ECHS1 – Uncharacterized protein in Cavia porcellus

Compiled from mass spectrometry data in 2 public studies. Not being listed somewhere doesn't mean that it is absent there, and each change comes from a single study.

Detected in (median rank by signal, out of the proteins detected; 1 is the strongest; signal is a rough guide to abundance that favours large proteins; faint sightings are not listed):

cochlea — rank 340 of 1300 (1 study)
sclera — rank 800 of 6100 (1 study)
choroid — rank 910 of 6700 (1 study)
retina — rank 1900 of 6600 (1 study)